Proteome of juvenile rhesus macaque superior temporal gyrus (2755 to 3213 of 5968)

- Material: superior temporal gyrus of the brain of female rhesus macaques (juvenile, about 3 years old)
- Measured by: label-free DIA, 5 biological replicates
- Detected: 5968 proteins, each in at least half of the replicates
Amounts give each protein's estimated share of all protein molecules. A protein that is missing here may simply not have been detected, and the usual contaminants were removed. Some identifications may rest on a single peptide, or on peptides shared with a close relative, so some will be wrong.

- Contactin 3 (CNTN3) [16 ppm]
- UDP-glucose ceramide glucosyltransferase-like 1 (UGGT1) [16 ppm]
- Transthyretin (TTR) [16 ppm]
- A0A1D5R5H5 [16 ppm]
- RNA-binding protein FXR1 (FXR1) [16 ppm]
- Golgi-associated PDZ and coiled-coil motif-containing protein (EGK_15403) [16 ppm]
- A0A1D5Q4C8 [16 ppm]
- Receptor-type tyrosine-protein phosphatase kappa (EGK_15363) [16 ppm]
- A0A1D5R907 [16 ppm]
- Mitochondrial adenyl nucleotide antiporter SLC25A23 (SLC25A23) [16 ppm]
- Syntaphilin (EGK_02574) [16 ppm]
- Histocompatibility minor 13 (HM13) [16 ppm]
- Importin subunit alpha (KPNA3) [16 ppm]
- NADH-ubiquinone oxidoreductase chain 4 (ND4) [16 ppm]
- Serine--tRNA ligase, mitochondrial (SARS2) [16 ppm]
- SEC14 domain and spectrin repeat-containing protein 1 (SESTD1) [16 ppm]
- Phosphoribosylformylglycinamidine synthase (PFAS) [16 ppm]
- RAB31, member RAS onco family (RAB31) [16 ppm]
- Serine/threonine-protein kinase mTOR (EGK_00225) [16 ppm]
- Leucine-rich repeat-containing protein 73 (C6orf154) [16 ppm]
- A0A1D5Q5W8 [16 ppm]
- A0A1D5Q7D1 [16 ppm]
- Argininosuccinate synthase (ASS1) [16 ppm]
- Coronin (CORO7) [16 ppm]
- SAP domain-containing ribonucleoprotein (SARNP) [16 ppm]
- Rho GTPase-activating protein 21 (ARHGAP21) [16 ppm]
- Neurofibromin (NF1) [16 ppm]
- XK-related protein (EGK_02527) [16 ppm]
- F7GYA0 [16 ppm]
- Formin-binding protein 1 (FNBP1) [16 ppm]
- protein-tyrosine-phosphatase (PTP4A2) [16 ppm]
- Protein turtle homolog B (IGSF9B) [16 ppm]
- tRNA-dihydrouridine(20a/20b) synthase [NAD(P)+]-like (BCAP29) [16 ppm]
- Cholinephosphotransferase 1 (CHPT1) [16 ppm]
- Seizure 6-like protein (SEZ6L) [16 ppm]
- Neuron navigator 1 (NAV1) [16 ppm]
- Ragulator complex protein LAMTOR3 (LAMTOR3) [16 ppm]
- Plexin C1 (PLXNC1) [16 ppm]
- Matrix AAA peptidase interacting protein 1 (MAIP1) [16 ppm]
- F7G8J6 [16 ppm]
- Family with sequence similarity 169 member A (FAM169A) [16 ppm]
- RUN domain-containing protein 3A (RUNDC3A) [16 ppm]
- F6U0I9 [16 ppm]
- Phosphatidylinositol transfer protein membrane associated 2 (PITPNM2) [16 ppm]
- Phosphatidylinositol 3,4,5-trisphosphate 3-phosphatase and dual-specificity protein phosphatase PTEN (PTEN) [16 ppm]
- A0A1D5QA16 [16 ppm]
- Malonyl-CoA decarboxylase, mitochondrial (MLYCD) [16 ppm]
- Complement C1q like 3 (C1QL3) [16 ppm]
- Inositol-3-phosphate synthase 1 (ISYNA1) [16 ppm]
- ATP synthase mitochondrial F1 complex assembly factor 1 isoform 1 (ATPAF1) [16 ppm]
- Filamin-A isoform 2 (FLNA) [16 ppm]
- 5'-AMP-activated protein kinase catalytic subunit alpha-1 (PRKAA1) [16 ppm]
- 40-kDa huntingtin-associated protein (F7A2P7) [16 ppm]
- Sec1 family domain-containing protein 1 (SCFD1) [16 ppm]
- FAS-associated factor 2 (FAF2) [16 ppm]
- Argininosuccinate lyase (EGK_13649) [16 ppm]
- Exocyst complex component 1 (EXOC1) [16 ppm]
- Formin like 2 (FMNL2) [16 ppm]
- Dedicator of cytokinesis 9 (DOCK9) [16 ppm]
- SWI/SNF-related matrix-associated actin-dependent regulator of chromatin subfamily E member 1 (SMARCE1) [16 ppm]
- Serine/threonine-protein phosphatase 2A 56 kDa regulatory subunit (PPP2R5B) [16 ppm]
- A0A1D5Q2U9 [16 ppm]
- F6VVF5 [16 ppm]
- Synaptic vesicle 2-related protein (SVOP) [16 ppm]
- Glycerol-3-phosphate dehydrogenase [NAD(+)] (G7N6Y5) [16 ppm]
- Rho GTPase-activating protein 35 (ARHGAP35) [16 ppm]
- Phosphoribosyl pyrophosphate synthase-associated protein 1 (PRPSAP1) [16 ppm]
- Diacylglycerol kinase (DGKA) [16 ppm]
- Spermatogenesis-defective protein 39 homolog (VIPAS39) [16 ppm]
- F6TNZ1 [16 ppm]
- Poly [ADP-ribose] polymerase (PARP1) [16 ppm]
- Metal transporter (CNNM3) [16 ppm]
- Transmembrane channel-like protein (TMC6) [16 ppm]
- Vacuolar protein sorting-associated protein 53 homolog (VPS53) [16 ppm]
- U2 small nuclear RNA auxiliary factor 1 (U2AF1) [16 ppm]
- Trophoblast glycoprotein (TPBG) [16 ppm]
- Protoporphyrinogen oxidase (PPOX) [16 ppm]
- F6QKE9 [16 ppm]
- T-complex 11 (Mouse) like 1 (TCP11L1) [16 ppm]
- RNA-binding protein 14 (LOC106992427) [16 ppm]
- protein-tyrosine-phosphatase (PTPN5) [16 ppm]
- General transcription factor II-I (GTF2I) [15 ppm]
- Phospholipid phosphatase-related protein type 4 (PLPPR4) [15 ppm]
- A0A1D5RBN3 [15 ppm]
- Protein sel-1 homolog 3 (SEL1L3) [15 ppm]
- A0A1D5Q2H6 [15 ppm]
- F7FFN3 [15 ppm]
- non-specific serine/threonine protein kinase (PAK2) [15 ppm]
- Ankyrin 2 (ANK2) [15 ppm]
- Mitochondrial antiviral-signaling protein (EGK_02625) [15 ppm]
- Threonine synthase-like 1 (THNSL1) [15 ppm]
- F6YLF6 [15 ppm]
- Large ribosomal subunit protein uL15m (MRPL15) [15 ppm]
- Probable D-lactate dehydrogenase, mitochondrial (LDHD) [15 ppm]
- BMP/retinoic acid-inducible neural-specific protein 1 (BRINP1) [15 ppm]
- F6U188 [15 ppm]
- Integral membrane protein 2 (ITM2C) [15 ppm]
- Protein phosphatase 6 regulatory subunit 2 (PPP6R2) [15 ppm]
- Adenylate cyclase type 1 (ADCY1) [15 ppm]
- BCL2 like 13 (BCL2L13) [15 ppm]
- H9H3N2 [15 ppm]
- Chromobox 1 (CBX1) [15 ppm]
- Myotubularin related protein 6 (MTMR6) [15 ppm]
- UBX domain-containing protein 4 (UBXN4) [15 ppm]
- Atypical kinase COQ8A, mitochondrial (COQ8A) [15 ppm]
- Ena/VASP-like protein (EVL) [15 ppm]
- Myosin light chain 3 (MYL3) [15 ppm]
- V-type proton ATPase proteolipid subunit (ATP6V0C) [15 ppm]
- MICOS complex subunit MIC10 (EGK_00315) [15 ppm]
- 2-hydroxyacyl-CoA lyase 2 (ILVBL) [15 ppm]
- Eukaryotic translation initiation factor 6 (EIF6) [15 ppm]
- Ankyrin repeat domain 24 (EBI3) [15 ppm]
- E3 UFM1-protein ligase 1 (UFL1) [15 ppm]
- Aldehyde dehydrogenase (ALDH3A2) [15 ppm]
- Striatin-4 (STRN4) [15 ppm]
- COMM domain-containing protein 3 (COMMD3) [15 ppm]
- Exocyst complex component 8 (EXOC8) [15 ppm]
- Serine/threonine-protein kinase 24 (STK24) [15 ppm]
- A0A1D5QA12 [15 ppm]
- Phosphorylase b kinase regulatory subunit (PHKB) [15 ppm]
- G7NC63 [15 ppm]
- calcium/calmodulin-dependent protein kinase (CAMK1) [15 ppm]
- A0A1D5Q4E0 [15 ppm]
- F7D7T3 [15 ppm]
- DBH-like monooxygenase protein 1 (MOXD1) [15 ppm]
- F6QCX2 [15 ppm]
- A0A1D5Q4Q7 [15 ppm]
- Eukaryotic peptide chain release factor GTP-binding subunit ERF3B (EGK_20513) [15 ppm]
- Glutamate receptor (GRIN2A) [15 ppm]
- Neuroligin-2 (EGK_08123) [15 ppm]
- Coiled-coil domain-containing protein 22 (CCDC22) [15 ppm]
- Solute carrier family 39 member 10 (SLC39A10) [15 ppm]
- Glycine amidinotransferase (GATM) [15 ppm]
- DOP1 leucine zipper like protein B (DOP1B) [15 ppm]
- BRISC and BRCA1-A complex member 1 (BABAM1) [15 ppm]
- Malonate--CoA ligase ACSF3, mitochondrial (ACSF3) [15 ppm]
- WD repeat and FYVE domain-containing protein 1 (WDFY1) [15 ppm]
- non-specific serine/threonine protein kinase (AKT3) [15 ppm]
- A0A1D5Q7S9 [15 ppm]
- A0A1D5RCT4 [15 ppm]
- GTPase-activating protein and VPS9 domain-containing protein 1 (GAPVD1) [15 ppm]
- RalA-binding protein 1 (RALBP1) [15 ppm]
- ARFGEF family member 3 (ARFGEF3) [15 ppm]
- A0A1D5Q911 [15 ppm]
- Dystroglycan 1 (DAG1) [15 ppm]
- A0A1D5Q761 [15 ppm]
- non-specific serine/threonine protein kinase (TRIO) [15 ppm]
- A0A1D5QPD7 [15 ppm]
- Mimitin, mitochondrial (NDUFAF2) [15 ppm]
- Large ribosomal subunit protein mL53 (MRPL53) [15 ppm]
- Charged multivesicular body protein 2B (CHMP2B) [15 ppm]
- carbonic anhydrase (CA14) [15 ppm]
- Protocadherin-7 isoform c (PCDH7) [15 ppm]
- A0A1D5QUY2 [15 ppm]
- A0A1D5QWJ8 [15 ppm]
- Vesicle transport through interaction with t-SNAREs homolog 1A (VTI1A) [15 ppm]
- KIAA1671 (KIAA1671) [15 ppm]
- Protein Hook homolog 3 (HOOK3) [15 ppm]
- Clavesin-2 (CLVS2) [15 ppm]
- Potassium voltage-gated channel subfamily A member 3 (KCNA3) [15 ppm]
- Gamma-aminobutyric acid receptor-associated protein (LOC702827) [15 ppm]
- Rho guanine nucleotide exchange factor 12 (ARHGEF12) [15 ppm]
- Large ribosomal subunit protein uL18m (MRPL18) [15 ppm]
- SCAN box domain-containing protein (EGK_11165) [15 ppm]
- Copine-4 (CPNE4) [15 ppm]
- Islet cell autoantigen 1 (ICA1) [15 ppm]
- F7F0H8 [15 ppm]
- G7MJ16 [15 ppm]
- F6UQ65 [15 ppm]
- A0A1D5RHL4 [15 ppm]
- Regulator of solute carriers 1 (LOC695047) [15 ppm]
- Synemin (SYNM) [15 ppm]
- Lysophosphatidylcholine acyltransferase 4 (LPCAT4) [15 ppm]
- Trans-1,2-dihydrobenzene-1,2-diol dehydrogenase (DHDH) [15 ppm]
- A0A1D5QWM5 [15 ppm]
- F6PV37 [15 ppm]
- A0A1D5QA53 [15 ppm]
- A0A1D5QQ74 [15 ppm]
- Calcipressin-1 (RCAN1) [15 ppm]
- small monomeric GTPase (RAB27B) [15 ppm]
- Protein LZIC (LZIC) [15 ppm]
- F7BR59 [15 ppm]
- Nicotinate-nucleotide pyrophosphorylase [carboxylating] (QPRT) [14 ppm]
- Mammalian retrotransposon derived protein 8B (EGK_20959) [14 ppm]
- Protein FAM210A (FAM210A) [14 ppm]
- Transmembrane 9 superfamily member (TM9SF2) [14 ppm]
- SUMO-activating enzyme subunit 1 (EGK_10807) [14 ppm]
- A0A1D5Q7S0 [14 ppm]
- Nischarin (NISCH) [14 ppm]
- NADP-retinol dehydrogenase (RDH11) [14 ppm]
- Monocarboxylate transporter 1 (SLC16A1) [14 ppm]
- A0A1D5R9R3 [14 ppm]
- Serine/threonine-protein phosphatase 2A 56 kDa regulatory subunit (PPP2R5A) [14 ppm]
- NFKB inhibitor interacting Ras like 1 (NKIRAS1) [14 ppm]
- Ankyrin repeat domain 34A (ANKRD34A) [14 ppm]
- Phosphopantothenate--cysteine ligase (PPCS) [14 ppm]
- Pre-B-cell leukemia transcription factor-interacting protein 1 (PBXIP1) [14 ppm]
- G protein-coupled receptor 37 (GPR37) [14 ppm]
- Acetyl-CoA carboxylase 1 (ACACA) [14 ppm]
- ADP-sugar pyrophosphatase (NUDT5) [14 ppm]
- Coatomer subunit gamma (COPG1) [14 ppm]
- ELAV-like protein (ELAVL3) [14 ppm]
- Thioredoxin-related transmembrane protein 1 (TMX1) [14 ppm]
- Protein YIPF (YIPF4) [14 ppm]
- F-box and WD repeat domain containing 11 (FBXW11) [14 ppm]
- Adhesion G protein-coupled receptor B3 (ADGRB3) [14 ppm]
- Isochorismatase domain containing 2 (F7DWN8) [14 ppm]
- Bone morphogenetic protein receptor type-2 (BMPR2) [14 ppm]
- DDHD domain containing 2 (DDHD2) [14 ppm]
- Oxygen-dependent coproporphyrinogen-III oxidase, mitochondrial (EGK_11226) [14 ppm]
- Eukaryotic translation initiation factor 4 gamma 3 (EIF4G3) [14 ppm]
- U6 snRNA-associated Sm-like protein LSm6 (LSM6) [14 ppm]
- non-specific serine/threonine protein kinase (CSNK1G3) [14 ppm]
- Large ribosomal subunit protein mL37 (MRPL37) [14 ppm]
- RNA binding protein fox-1 homolog 1 (RBFOX1) [14 ppm]
- Elongation of very long chain fatty acids protein 4 (ELOVL4) [14 ppm]
- Tensin 3 (TNS3) [14 ppm]
- Aspartate--tRNA ligase, mitochondrial (DARS2) [14 ppm]
- A0A1D5QMJ9 [14 ppm]
- Trafficking protein particle complex subunit (TRAPPC4) [14 ppm]
- A0A1D5QAW8 [14 ppm]
- A0A1D5QBY4 [14 ppm]
- Stathmin-4 (STMN4) [14 ppm]
- Large ribosomal subunit protein mL50 (MRPL50) [14 ppm]
- Astrotactin 1 (ASTN1) [14 ppm]
- Vacuolar protein sorting-associated protein 18 homolog (VPS18) [14 ppm]
- Serine/arginine-rich splicing factor 9 (SRSF9) [14 ppm]
- Beta-hexosaminidase (HEXB) [14 ppm]
- Dipeptidyl peptidase 1 (CTSC) [14 ppm]
- Rho GTPase-activating protein 39 (ARHGAP39) [14 ppm]
- Rho GTPase activating protein 23 (ARHGAP23) [14 ppm]
- Shiftless antiviral inhibitor of ribosomal frameshifting (SHFL) [14 ppm]
- Laminin subunit alpha-2 (LAMA2) [14 ppm]
- Serine incorporator 1 (SERINC1) [14 ppm]
- F7DZE2 [14 ppm]
- Cadherin-10 (EGK_16387) [14 ppm]
- 10 kDa heat shock protein, mitochondrial (HSPE1) [14 ppm]
- E3 ubiquitin-protein ligase RNF123 (RNF123) [14 ppm]
- Bis(5'-adenosyl)-triphosphatase (FHIT) [14 ppm]
- mitogen-activated protein kinase kinase (MAP2K6) [14 ppm]
- Enhancer of mRNA-decapping protein 4 (EDC4) [14 ppm]
- Membrane bound O-acyltransferase domain containing 2 (MBOAT2) [14 ppm]
- Riboflavin kinase (RFK) [14 ppm]
- Syntaxin-8 (STX8) [14 ppm]
- Integrin beta (ITGB1) [14 ppm]
- Pirin (PIR) [14 ppm]
- A0A1D5Q851 [14 ppm]
- Rho guanine nucleotide exchange factor 11 (ARHGEF11) [14 ppm]
- Dehydrogenase/reductase 7 (DHRS7) [14 ppm]
- A0A1D5Q442 [14 ppm]
- Nuclear receptor-binding protein (NRBP1) [14 ppm]
- N-terminal EF-hand calcium-binding protein 1 (NECAB1) [14 ppm]
- Tetratricopeptide repeat protein 9C (TTC9C) [14 ppm]
- F6UVF4 [14 ppm]
- LRP chaperone MESD (MESD) [14 ppm]
- Stearoyl-CoA desaturase 5 (SCD5) [14 ppm]
- Putative cationic amino acid transporter (SLC7A14) [14 ppm]
- Diacylglycerol lipase-alpha (EGK_06136) [14 ppm]
- Glucosamine-6-phosphate isomerase (GNPDA1) [14 ppm]
- F37/esophageal cancer-related gene-coding leucine-zipper (LZTS1) [14 ppm]
- Isochorismatase domain-containing protein 1 (ISOC1) [14 ppm]
- Glycerophosphocholine cholinephosphodiesterase ENPP6 (ENPP6) [14 ppm]
- F6X927 [14 ppm]
- Autophagy-related protein 9 (ATG9A) [14 ppm]
- Calcium dependent secretion activator 2 (CADPS2) [14 ppm]
- Leucine zipper tumor suppressor family member 3 (LZTS3) [14 ppm]
- Protein lifeguard 2 (FAIM2) [14 ppm]
- Potassium voltage-gated channel subfamily D member 3 (KCND3) [14 ppm]
- Ermin (ERMN) [14 ppm]
- Kv channel-interacting protein 4 (KCNIP4) [14 ppm]
- Protein cereblon (CRBN) [14 ppm]
- Striatin-interacting protein 1 (STRIP1) [14 ppm]
- Chitinase domain-containing protein 1 (CHID1) [14 ppm]
- G-protein coupled receptors family 1 profile domain-containing protein (EGK_01019) [14 ppm]
- Frataxin, mitochondrial (EGK_07760) [14 ppm]
- Tricarboxylate transport protein, mitochondrial (SLC25A1) [13 ppm]
- F7CUI1 [13 ppm]
- Transmembrane protein 43 (TMEM43) [13 ppm]
- RNA-binding protein Luc7-like (LUC7L2) [13 ppm]
- Adenylate cyclase type 5 (ADCY5) [13 ppm]
- Caveolin-1 (CAV1) [13 ppm]
- Diacylglycerol kinase (DGKZ) [13 ppm]
- Alanyl-tRNA editing protein Aarsd1 (PTGES3L) [13 ppm]
- A0A1D5Q2V8 [13 ppm]
- CCR4-NOT transcription complex subunit 10 (CNOT10) [13 ppm]
- Signal induced proliferation associated 1 like 1 (SIPA1L1) [13 ppm]
- Superoxide dismutase [Cu-Zn] (SOD3) [13 ppm]
- Engulfment and cell motility 1 (ELMO1) [13 ppm]
- A0A1D5QC73 [13 ppm]
- F6QPG9 [13 ppm]
- F7GMV9 [13 ppm]
- Volume-regulated anion channel subunit LRRC8A (LRRC8A) [13 ppm]
- Neuroserpin (SERPINI1) [13 ppm]
- PTPRF interacting protein alpha 1 (PPFIA1) [13 ppm]
- Double C2-like domain-containing protein (EGK_12664) [13 ppm]
- Fas associated factor 1 (FAF1) [13 ppm]
- Importin subunit alpha (KPNA1) [13 ppm]
- Mitochondrial import inner membrane translocase subunit TIM44 (TIMM44) [13 ppm]
- Hsp70-binding protein 1 (HSPBP1) [13 ppm]
- A0A1D5Q8U3 [13 ppm]
- Ig-like domain-containing protein (EGK_18625) [13 ppm]
- Onconeuronal antigen Ma2 (EGK_18791) [13 ppm]
- PEST proteolytic signal-containing nuclear protein (PCNP) [13 ppm]
- NACHT and WD repeat domain-containing protein 2 (NWD2) [13 ppm]
- F6V3F8 [13 ppm]
- MICOS complex subunit (APOOL) [13 ppm]
- F7GVF3 [13 ppm]
- 6-phosphofructo-2-kinase/fructose-2,6-bisphosphatase 2 (PFKFB2) [13 ppm]
- Leucine-rich repeat-containing protein 16C (RLTPR) [13 ppm]
- Bis(5'-nucleosyl)-tetraphosphatase [asymmetrical] (NUDT2) [13 ppm]
- Ig-like domain-containing protein (EGK_11172) [13 ppm]
- Coatomer subunit epsilon (COPE) [13 ppm]
- A0A1D5Q547 [13 ppm]
- Huntingtin-interacting protein 1 (HIP1) [13 ppm]
- NAD-dependent protein deacylase sirtuin-5, mitochondrial (SIRT5) [13 ppm]
- phosphatidylinositol-3,4-bisphosphate 4-phosphatase (INPP4B) [13 ppm]
- phosphatidylinositol-3,5-bisphosphate 3-phosphatase (MTMR1) [13 ppm]
- Vacuolar protein sorting-associated protein 8 homolog (VPS8) [13 ppm]
- Aldehyde dehydrogenase (ALDH3A1) [13 ppm]
- A0A1D5QRD4 [13 ppm]
- Tumor protein p53-inducible protein 11 (TP53I11) [13 ppm]
- A0A1D5QNA3 [13 ppm]
- Small nuclear ribonucleoprotein polypeptide A' (SNRPA1) [13 ppm]
- C2 domain-containing protein (EGK_10932) [13 ppm]
- Gamma-aminobutyric acid type A receptor subunit alpha4 (GABRA4) [13 ppm]
- Phosphodiesterase (PDE4B) [13 ppm]
- A0A1D5RGJ9 [13 ppm]
- Sphingomyelin phosphodiesterase 3 (SMPD3) [13 ppm]
- Leucine-rich repeat-containing protein 40 (LRRC40) [13 ppm]
- ubiquitinyl hydrolase 1 (OTUD6B) [13 ppm]
- SH2 domain-containing protein 5 (SH2D5) [13 ppm]
- A0A1D5R0L4 [13 ppm]
- 116 kDa U5 small nuclear ribonucleoprotein component (EFTUD2) [13 ppm]
- Transmembrane 9 superfamily member (TM9SF3) [13 ppm]
- A0A1D5QRK9 [13 ppm]
- Fumarylacetoacetase (FAH) [13 ppm]
- Mannose-P-dolichol utilization defect 1 protein (MPDU1) [13 ppm]
- Mitochondrial inner membrane m-AAA protease component paraplegin (EGK_13124) [13 ppm]
- ELMO domain containing 1 (ELMOD1) [13 ppm]
- Acetoacetyl-CoA synthetase (EGK_04344) [13 ppm]
- H9FXU6 [13 ppm]
- Mitofusin 1 (MFN1) [13 ppm]
- Integrin beta (ITGB8) [13 ppm]
- Sorbitol dehydrogenase (SORD) [13 ppm]
- NADH dehydrogenase [ubiquinone] 1 beta subcomplex subunit 8, mitochondrial (A0A1D5RE69) [13 ppm]
- A0A1D5R6M4 [13 ppm]
- Metal transporter (CNNM2) [13 ppm]
- Long-chain-fatty-acid--CoA ligase (ACSL1) [13 ppm]
- Serine incorporator 3 (SERINC3) [13 ppm]
- Aldose 1-epimerase (GALM) [13 ppm]
- Ras-related protein Rab-24 (RAB24) [13 ppm]
- Cx9C motif-containing protein 4 (MTCP1NB) [13 ppm]
- Neuroendocrine protein 7B2 (SCG5) [13 ppm]
- Eukaryotic translation elongation factor 1 epsilon-1 (EEF1E1) [13 ppm]
- Ubiquitin-like modifier-activating enzyme 6 (UBA6) [13 ppm]
- Glutaryl-CoA dehydrogenase, mitochondrial (GCDH) [13 ppm]
- RNA-binding protein 4B (RBM4B) [13 ppm]
- Transportin-3 (TNPO3) [13 ppm]
- Thioredoxin domain-containing protein 12 (F7FG46) [13 ppm]
- A0A1D5Q5J0 [13 ppm]
- Insulin-degrading enzyme (IDE) [13 ppm]
- Ferrochelatase (FECH) [13 ppm]
- F6XD71 [13 ppm]
- Alsin Rho guanine nucleotide exchange factor ALS2 (ALS2) [13 ppm]
- Transforming acidic coiled-coil-containing protein C-terminal domain-containing protein (EGK_18863) [13 ppm]
- Cell surface glycoprotein MUC18 (MCAM) [13 ppm]
- A0A1D5Q9Z0 [13 ppm]
- Protein tweety homolog (TTYH2) [13 ppm]
- A0A1D5R4G0 [13 ppm]
- Neuronal pentraxin 2 (NPTX2) [13 ppm]
- SEC24 homolog B, COPII coat complex component (SEC24B) [13 ppm]
- Cytoplasmic phosphatidylinositol transfer protein 1 (PITPNC1) [13 ppm]
- A-kinase anchor protein 10, mitochondrial (AKAP10) [13 ppm]
- LETM1 domain-containing protein 1 isoform 1 (LETMD1) [13 ppm]
- Heterogeneous nuclear ribonucleoprotein F (HNRNPF) [13 ppm]
- Brain mitochondrial carrier protein 1 isoform UCP5L (SLC25A14) [13 ppm]
- Sjoegren syndrome/scleroderma autoantigen 1 (ZNRD2) [13 ppm]
- Semaphorin-4D (SEMA4D) [13 ppm]
- A0A1D5Q3N7 [13 ppm]
- A0A1D5Q4G3 [13 ppm]
- Tropomyosin 2 (TPM2) [13 ppm]
- Prostaglandin G/H synthase 1 (PTGS1) [13 ppm]
- Potassium channel tetramerization domain containing 4 (KCTD4) [13 ppm]
- F6W1Y8 [13 ppm]
- TPD52 like 1 (TPD52L1) [13 ppm]
- Nicotinamide phosphoribosyltransferase (EGK_14023) [13 ppm]
- Peroxisomal biogenesis factor 19 (PEX19) [13 ppm]
- Nuclear distribution protein nudE-like 1 (NDEL1) [13 ppm]
- Transmembrane protein 132B (TMEM132B) [13 ppm]
- A0A1D5Q0J0 [13 ppm]
- Protein VAC14 homolog (VAC14) [13 ppm]
- Shisa family member 9 (SHISA9) [13 ppm]
- Small ribosomal subunit protein mS25 (MRPS25) [13 ppm]
- PDZ and LIM domain 5 (PDLIM5) [13 ppm]
- F7DMD8 [13 ppm]
- F6XR64 [13 ppm]
- GOLD domain-containing protein (EGK_18416) [13 ppm]
- non-specific serine/threonine protein kinase (MYO3B) [13 ppm]
- Intermediate filament family orphan 2 (IFFO2) [13 ppm]
- G7N8I5 [13 ppm]
- Family with sequence similarity 81 member A (FAM81A) [13 ppm]
- A-type voltage-gated potassium channel KCND2 (KCND2) [13 ppm]
- F6V585 [13 ppm]
- Estradiol 17-beta-dehydrogenase 11 (HSD17B11) [12 ppm]
- NADH dehydrogenase [ubiquinone] 1 subunit C1, mitochondrial (NDUFC1) [12 ppm]
- Methionine--tRNA ligase, mitochondrial (MARS2) [12 ppm]
- F7GX71 [12 ppm]
- Putative transferase CAF17, mitochondrial (C1orf69) [12 ppm]
- Spliceosome associated factor 3, U4/U6 recycling protein (SART3) [12 ppm]
- Oxysterol-binding protein (OSBP2) [12 ppm]
- Core histone macro-H2A (MACROH2A2) [12 ppm]
- Chondroitin sulfate proteoglycan 5 (CSPG5) [12 ppm]
- E3 ubiquitin-protein ligase synoviolin (SYVN1) [12 ppm]
- Syntaxin-16 (STX16) [12 ppm]
- Cytochrome c oxidase assembly factor 7 (C1orf163) [12 ppm]
- Mitochondrial import inner membrane translocase subunit (TIMM10B) [12 ppm]
- F7BET0 [12 ppm]
- Mitochondrial glutamate carrier 2 (SLC25A18) [12 ppm]
- Phosphatidylserine synthase (PTDSS2) [12 ppm]
- 4-hydroxyphenylpyruvate dioxygenase (HPDL) [12 ppm]
- Death-associated protein kinase 1 (DAPK1) [12 ppm]
- RNA binding motif protein 39 (RBM39) [12 ppm]
- Sushi domain containing 5 (EGK_12180) [12 ppm]
- H9ENV5 [12 ppm]
- RNA-binding protein 25 (RBM25) [12 ppm]
- ADP ribosylation factor GTPase activating protein 3 (PACSIN2) [12 ppm]
- Large ribosomal subunit protein uL13m (MRPL13) [12 ppm]
- Endoplasmic reticulum membrane protein complex subunit 7 (EMC7) [12 ppm]
- FGGY carbohydrate kinase domain containing (FGGY) [12 ppm]
- Protein mago nashi homolog (MAGOH) [12 ppm]
- Aminopeptidase B (RNPEP) [12 ppm]
- A0A1D5RBP3 [12 ppm]
- ATP-binding cassette sub-family D member 3 (ABCD3) [12 ppm]
- Ral GTPase activating protein catalytic subunit alpha 1 (RALGAPA1) [12 ppm]
- GSK3B interacting protein (GSKIP) [12 ppm]
- Amyloid beta protein binding family B member 1 (APBB1) [12 ppm]
- Large ribosomal subunit protein mL66 (MRPS18A) [12 ppm]
- Kinesin-like protein (KIF5B) [12 ppm]
- Tubulointerstitial nephritis antigen-like isoform 1 (TINAGL1) [12 ppm]
- Syntaxin-4 (STX4) [12 ppm]
- Trafficking protein particle complex subunit 6B (TRAPPC6B) [12 ppm]
- Dolichyl-diphosphooligosaccharide--protein glycosyltransferase subunit STT3B (STT3B) [12 ppm]
- Translocase of inner mitochondrial membrane 29 (C19orf52) [12 ppm]
- LSM14A mRNA processing body assembly factor (LSM14A) [12 ppm]
- A0A1D5QS65 [12 ppm]
- Carnitine palmitoyltransferase 1C (CPT1C) [12 ppm]
- A0A1D5QXN0 [12 ppm]
- F6XMM3 [12 ppm]
- Delta-aminolevulinic acid dehydratase (ALAD) [12 ppm]
- Glutamate receptor (GRIA4) [12 ppm]
- Thioredoxin domain-containing protein 9 (TXNDC9) [12 ppm]
- RNA methyltransferase-like protein 1 (RNMTL1) [12 ppm]
- LisH domain-containing protein ARMC9 (ARMC9) [12 ppm]
- Serine/threonine-protein kinase TBK1 (TBK1) [12 ppm]
- Amidophosphoribosyltransferase (PPAT) [12 ppm]
- A0A1D5QY10 [12 ppm]
- A0A1D5QQJ2 [12 ppm]
- A0A1D5Q9A1 [12 ppm]
- 1-acyl-sn-glycerol-3-phosphate acyltransferase epsilon (AGPAT5) [12 ppm]